# emc8, Cox4 neighbor, Danio rerio

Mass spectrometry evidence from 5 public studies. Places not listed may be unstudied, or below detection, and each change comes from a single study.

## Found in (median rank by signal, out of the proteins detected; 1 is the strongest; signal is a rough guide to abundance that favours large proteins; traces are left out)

  liver	no. 2700 of 5200 (1 study)
  larva	no. 3500 of 6000 (1 study)
  atrium	no. 3700 of 5300 (1 study)
  larval trunk	no. 3900 of 5700 (1 study)
  PAC2 cells	no. 4400 of 6400 (1 study)